== dnaK (Chaperone protein DnaK) in Bacillus subtilis ==

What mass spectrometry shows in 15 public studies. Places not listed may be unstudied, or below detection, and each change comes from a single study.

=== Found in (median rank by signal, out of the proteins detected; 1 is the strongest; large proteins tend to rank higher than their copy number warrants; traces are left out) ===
- pellicle biofilm  #17 of 2500 (1 study)
- spores and germinating cells  #15 of 1500 (1 study)
- spores  #20 of 1500 (2 studies, 9 to 30)
- cultured cells  #34 of 1600 (9 studies, middle half 24 to 63)

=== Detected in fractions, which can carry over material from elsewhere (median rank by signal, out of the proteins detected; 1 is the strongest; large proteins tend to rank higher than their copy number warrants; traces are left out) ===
- cultured cells, soluble fraction  #46 of 1700 (1 study)
- cultured cells, cytosol  #40 of 930 (2 studies, 21 to 60)

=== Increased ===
- 3% ethanol (60 min) vs untreated, in stressosome deletion strain — Bacillus subtilis PY79 cells with clean deletion of rsbRA-rsbS and all other stressosome components — 1.6-fold (n=3)
- 3% ethanol (60 min) vs untreated, in rsbRA/rsbS stop-codon strain — Bacillus subtilis PY79 cells with stop codons in rsbRA and rsbS and deletion of other stressosome components — 1.7-fold (n=3)
- 15 min at 54 °C vs before heat shock, wild type — Bacillus subtilis cultures grown in LB medium at 37 °C — 2.7-fold (n=3)
- 30 min at 54 °C vs before heat shock, wild type — Bacillus subtilis cultures grown in LB medium at 37 °C — 2.9-fold (n=3)
- 60 min at 54 °C vs before heat shock, wild type — Bacillus subtilis cultures grown in LB medium at 37 °C — 2.8-fold (n=3)
- 15 min at 54 °C vs before heat shock, ymcA deletion — Bacillus subtilis cultures grown in LB medium at 37 °C — 2.3-fold (n=3); this study has 2 more such comparisons

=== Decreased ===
- transition phase vs late exponential phase, wild type — Bacillus subtilis 168 cells grown in LB — 1.5-fold (n=4)